Cdc27, Cell division cycle protein 27 homolog, Mus musculus [A2A6Q5]

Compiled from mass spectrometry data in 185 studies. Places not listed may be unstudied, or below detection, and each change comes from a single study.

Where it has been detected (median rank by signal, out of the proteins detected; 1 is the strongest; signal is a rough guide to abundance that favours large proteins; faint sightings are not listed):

* B16-F10 cells	#810 of 7400 (1 study)
* N9 microglia	#920 of 6300 (1 study)
* MH22a cells	#1000 of 6300 (1 study)
* Hepa 1-6 cells	#1300 of 7800 (1 study)
* B cells	#1300 of 7500 (1 study)
* NSC-34 cells	#1300 of 6300 (1 study)
* ML-1 cells	#1700 of 7000 (1 study)
* cortical astrocytes	#1700 of 6500 (1 study)
* E0771 cells	#1800 of 6000 (1 study)
* lymph node T cells	#2000 of 7000 (1 study)
* NIH-3T3 cells	#2200 of 6800 (3 studies, 2200 to 3200)
* blood progenitor cells	#2500 of 8300 (1 study)
* Pfa1 cells	#1800 of 4100 (1 study)
* colon epithelial cells	#2300 of 6800 (3 studies, 2000 to 4500)
* anterior presomitic mesoderm	#2500 of 7500 (1 study)
* Hoxb8-derived macrophages	#1900 of 4300 (1 study)
* somites	#2600 of 7500 (1 study)
* posterior presomitic mesoderm	#2600 of 7400 (1 study)
* Hoxb8 progenitor cells	#2100 of 4800 (1 study)
* LLC cells	#2300 of 5500 (1 study)
* retinal progenitor cells	#2200 of 4700 (1 study)
* mini-oocytes	#2600 of 6000 (1 study)
* pluripotent stem cells	#2800 of 7000 (1 study)
* B16 cells	#2500 of 5600 (1 study)
* gastruloids	#2400 of 5000 (1 study)
* spinal cord neural stem cells	#2500 of 5400 (1 study)
* pre-B cells	#1900 of 3100 (1 study)
* hepatoma cells	#3200 of 8600 (1 study)
* embryonic fibroblasts	#2900 of 6600 (16 studies, middle half 2500 to 3200)
* head	#2700 of 5800 (1 study)
* embryonic stem cells	#2500 of 5000 (23 studies, middle half 2000 to 2900)
* neocortex	#2700 of 5100 (1 study)
* neuroblastoma tumor	#3500 of 8200 (2 studies, 3400 to 3500)
* embryo head	#3300 of 7400 (1 study)
* Th2 cells	#3300 of 7200 (2 studies, 2600 to 3900)
* spermatogonia	#3000 of 5900 (2 studies, 1900 to 4000)
* CGR8 cells	#3000 of 6000 (1 study)
* activated B cells	#3500 of 7800 (2 studies, 3000 to 3900)
* tenocytes	#3100 of 6200 (1 study)
* Neuro-2a cells	#3400 of 7200 (2 studies, 3000 to 3700)
* spinal cord stem cell cultures	#3500 of 7700 (1 study)
* IMG microglial cells	#3600 of 7700 (2 studies, 3200 to 4000)
* bone marrow monocytes	#2700 of 4200 (1 study)
* cytotoxic T cells	#3300 of 6600 (5 studies, 2700 to 4000)
* CD8+ T cells	#3400 of 7000 (8 studies, middle half 3000 to 3900)
* KP-1 cells	#2500 of 3600 (1 study)
* hematopoietic progenitor cells	#3400 of 6600 (1 study)
* pancreatic cancer organoids	#3000 of 5100 (1 study)
* T cells	#3500 of 6800 (2 studies, 3100 to 3800)
* femur	#3300 of 6200 (1 study)
* embryo	#3100 of 5400 (2 studies, 2700 to 3500)
* T-cell blasts	#2700 of 4100 (1 study)
* fibroblasts	#3400 of 6400 (2 studies, 2800 to 4000)
* muscle stem cells	#3500 of 6900 (1 study)
* Ba/F3 cells	#3300 of 5700 (1 study)
* thymus	#4000 of 7900 (2 studies, 3400 to 4600)
* calvaria	#3000 of 4600 (1 study)
* immortalized macrophages	#3200 of 4900 (1 study)
* pelvis	#3600 of 6100 (1 study)
* forearm bone	#3600 of 6400 (1 study)
* cortical neurons	#3800 of 7000 (2 studies, 3100 to 4600)
* astrocytes	#3600 of 6200 (1 study)
* CD4+ T cells	#3900 of 7200 (4 studies, 3200 to 4300)
* cancer-associated fibroblasts	#3400 of 5500 (1 study)
* bone marrow	#4100 of 7600 (2 studies, 3100 to 5100)
* LM3 cells	#3600 of 5800 (1 study)
* MutuDC cells	#3800 of 6400 (1 study)
* natural killer cells	#3200 of 4600 (1 study)
* lung adenocarcinoma cells	#3500 of 5500 (1 study)
* brain	#4300 of 8000 (6 studies, 3900 to 5600)
* iKras PDAC cells	#3400 of 5100 (1 study)
* activated splenocytes	#3400 of 5000 (1 study)
* mIMCD3 cells	#3600 of 5500 (1 study)
* MIN6 cells	#4400 of 8300 (1 study)
* colon epithelium (Mus musculus with Citrobacter rodentium)	#3900 of 6300 (1 study)
* spermatocytes	#4100 of 7000 (1 study)
* cerebral cortex	#4600 of 8600 (1 study)
* hippocampal neurons	#4400 of 8000 (1 study)
* forebrain	#4300 of 7600 (1 study)
* C2C12 cells	#4300 of 7200 (1 study)
* primary myoblasts	#3900 of 6000 (1 study)
* retina	#4000 of 6100 (1 study)
* striatum	#4500 of 7800 (3 studies, 3300 to 5000)
* Th17 cells	#4000 of 6000 (1 study)
* podocytes	#4500 of 7400 (1 study)
* cardiac outflow tract	#4200 of 6200 (1 study)
* microglia	#4400 of 7000 (1 study)
* round spermatids	#4500 of 7000 (1 study)
* pancreatic islets	#5000 of 8500 (2 studies, 4600 to 5400)
* spleen	#4900 of 8100 (3 studies, 3100 to 5600)
* BV-2 cells	#4600 of 7100 (2 studies, 4000 to 5200)
* lung	#4600 of 7000 (3 studies, 3200 to 5400)
* kidney	#5100 of 8600 (2 studies, 4600 to 5600)
* hippocampus	#4600 of 6700 (3 studies, 2000 to 5400)
* thalamus	#5300 of 8800 (1 study)
* glomeruli	#5700 of 9700 (1 study)
* pancreatic cancer cells	#4900 of 7100 (1 study)
* colon	#5500 of 8700 (2 studies, 4700 to 6300)
* testis	#5600 of 8600 (3 studies, 5100 to 5700)
* dorsal root ganglion	#5900 of 8800 (2 studies, 5000 to 6800)
* kidney glomerulus	#6000 of 8800 (1 study)
* primary neurons	#6300 of 9200 (1 study)

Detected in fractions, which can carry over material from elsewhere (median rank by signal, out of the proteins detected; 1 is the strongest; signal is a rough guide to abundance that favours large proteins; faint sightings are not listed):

* embryonic fibroblasts, chromatin gradient fraction 2	#280 of 1900 (1 study)
* primary hepatocytes, culture medium	#460 of 2900 (1 study)
* embryonic stem cells, nuclear extract	#740 of 3200 (2 studies, 490 to 980)
* C2C12 cells, nucleus	#1400 of 5800 (1 study)
* embryonic stem cells, nucleus	#1300 of 4900 (2 studies, 830 to 1800)

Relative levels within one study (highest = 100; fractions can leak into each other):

* fractions of neural stem cells: nucleus 100, whole 29, cytosol 22
* fractions of 4T1 cells: small extracellular vesicles 100, 2800 g pellet 50, blebbisomes 49, motile vesicles 48, down to large extracellular vesicles 44

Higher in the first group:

* 8-cell embryo vs 4-cell embryo [mouse oocytes and preimplantation embryos]: 2× (n=3)
* LPS + IL-4 stimulation vs naive [primary B cells from mouse lymph nodes, activated in culture]: 2.6× (n=3)
* activated vs naive [primary B cells from mouse lymph nodes]: 1.7× (n=3)
* LPS and IL-4 (24 h) vs naive [CD19+ B cells sorted from lymph nodes of adult C57BL/6 mice]: 2.1× (n=3)
* anti-CD40 + IL-4 (40 h) vs naive [B cells purified from lymph nodes of adult C57BL/6 mice]: 2.7× (n=3)
* anti-IgM (40 h) vs naive [B cells purified from lymph nodes of adult C57BL/6 mice]: 4× (n=3)
* anti-IgM + anti-CD40 (40 h) vs naive [B cells purified from lymph nodes of adult C57BL/6 mice]: 4.6× (n=3)
* anti-IgM + anti-CD40 + IL-4 (40 h) vs naive [B cells purified from lymph nodes of adult C57BL/6 mice]: 4.1× (n=3)
* anti-IgM + IL-4 (40 h) vs naive [B cells purified from lymph nodes of adult C57BL/6 mice]: 3.6× (n=3)
* CD3/CD28 stimulation for 48 h vs not stimulated, Foxk1 knockout [CD8+ T cells from wild-type mice]: 1.8× (n=4)
* wild-type C. rodentium-attached cells (6 dpi) vs uninfected [EpCAM+ colonic epithelial cells sorted from distal colon of C57BL/6 mice]: 1.4× (n=3)
* CRM12 C. rodentium-attached cells (6 dpi) vs uninfected [EpCAM+ colonic epithelial cells sorted from distal colon of C57BL/6 mice]: 1.4× (n=3)
* cycloheximide vs control [mouse NIH/3T3 fibroblasts]: 1.5× (n=4)
* cold (5 °C) vs thermoneutral (30 °C), 3 weeks [subcutaneous white adipose tissue of male C57BL/6J mice]: 2.3× (n=5)

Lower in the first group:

* midostaurin (100 nM, 24 h) vs untreated [subcellular fractions of mouse Ba/F3 cells expressing FLT3-ITD in the juxtamembrane domain]: 2× (n=3)
* 6-AN/Cys@ZIF-8 (24 h) vs untreated [mouse Hepa1-6 hepatoma cells]: 1.5× (n=4)
* differentiated enterocyte-like state (Wnt inhibition with IWP-2) vs crypt-like state (Wnt stimulation with CHIR99021) [mini-gut organoids grown from mouse Lgr5+ intestinal stem cells in Matrigel]: quantified only in crypt-like (n=3)
* differentiated (Wnt inhibition, IWP-2) vs crypt-like (Wnt stimulation, CHIR99021) [mini-gut organoids grown in Matrigel from mouse Lgr5+ intestinal stem cells]: quantified only in Crypt-like (n=3)
* Neisseria OMVs (50 µg/mL, 24 h) vs PBS [mouse macrophages in culture]: 1.6× (n=3)
* ERK inhibitor (24 h) vs DMSO [primary myoblasts isolated from mouse gastrocnemius muscle and expanded in culture]: quantified only in DMSO control (n=3)
* IFN-γ activation vs resting [phagosomes isolated from RAW264.7 mouse macrophages]: quantified only in resting (n=3)
* zygotene vs leptotene spermatocytes [sorted male germ cells from mouse testis]: 1.5× (n=3)
* 4 weeks vs 1 week of age [spleen of C57BL/6J mice]: 1.9× (n=10)
* 8 weeks vs 4 weeks of age [spleen of C57BL/6J mice]: 1.7× (n=10)

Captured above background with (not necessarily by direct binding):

* BIN1 isoform 1-TurboID vs cytosolic TurboID proximity labeling [streptavidin pull-downs of TurboID-biotinylated proteins from hippocampus-cortex of adult C57BL/6J mice expressing TurboID in neurons after 5 days of biotin in drinking water]: 2.1× (n=9)
* BIN1 isoform 1-TurboID vs cytosolic TurboID proximity labeling [streptavidin pull-downs of TurboID-biotinylated proteins from mouse N2a neuroblastoma cells stably expressing TurboID, labelled with 50 µM biotin for 30 min]: 3.1× (n=3)

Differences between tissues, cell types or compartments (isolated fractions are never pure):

* MoVes vs small EVs [extracellular vesicles from mouse 4T1 breast cancer cells]: 1.9× lower (n=3)
* kidney vs brain [Mus musculus]: 1.4× lower (n=2)
* nucleus vs whole cell input [mouse neural stem cells]: 3.4× higher (n=4)
* nucleus vs cytosol [mouse neural stem cells]: 4.4× higher (n=4)

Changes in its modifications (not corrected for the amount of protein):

* S365 phosphorylation (A2A6Q5): BCNU and auranofin (2 h) vs untreated, both stimulated with insulin [3T3-L1 adipocytes differentiated in culture from fibroblasts]: 2.4× higher (n=4)
* S365 phosphorylation (A2A6Q5): insulin stimulation vs no insulin, both untreated [3T3-L1 adipocytes differentiated in culture from fibroblasts]: quantified only in control insulin (n=4)
* S365 phosphorylation (A2A6Q5): EPO vs untreated, wild-type JAK2 [mouse Ba/F3 pro-B cells expressing JAK2]: 3.4× higher (n=4)
* S365 phosphorylation (A2A6Q5): ruxolitinib and EPO vs EPO alone, wild-type JAK2 [mouse Ba/F3 pro-B cells expressing JAK2]: 4× lower (n=4)
* S365 phosphorylation (A2A6Q5): quizartinib (1.5 h) vs untreated [mouse Ba/F3 cells expressing FLT3-ITD with the insertion in the juxtamembrane domain]: 3.4× lower (n=4)
* S365 phosphorylation (A2A6Q5): quizartinib (24 h) vs untreated [mouse Ba/F3 cells expressing FLT3-ITD with the insertion in the juxtamembrane domain]: 6.5× lower (n=4)
* S365 phosphorylation (A2A6Q5): 4OHT induction of cRAF-ErT2 (2 h) vs non-induced, both with DMSO [Erk1-knockout, Erk2-null mouse embryonic stem cells expressing analogue-sensitive Erk2 Q103A and inducible cRAF-ErT2]: 1.7× higher (n=3)
* S365 phosphorylation (A2A6Q5): 1-NM-PP1 vs DMSO pretreatment, both with 4OHT induction [Erk1-knockout, Erk2-null mouse embryonic stem cells expressing analogue-sensitive Erk2 Q103A and inducible cRAF-ErT2]: 1.5× lower (n=3)